Glycine max LOC100805158, Transmembrane 9 superfamily member

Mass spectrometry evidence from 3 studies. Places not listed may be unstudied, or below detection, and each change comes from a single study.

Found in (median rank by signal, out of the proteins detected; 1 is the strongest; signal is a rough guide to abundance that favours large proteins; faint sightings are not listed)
- root; #770 of 5500 (1 study)
- seed; #1900 of 3500 (1 study)
- alternative protein food; #2300 of 4300 (1 study)

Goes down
- flooding (2 days) vs non-flooded, in wild type — roots including hypocotyl of 4-day-old soybean seedlings, cultivar Enrei — 1.7-fold (n=3)
- flooding (2 days) vs non-flooded, in mutant line — roots including hypocotyl of 4-day-old soybean seedlings, flooding-tolerant mutant line — 1.8-fold (n=3)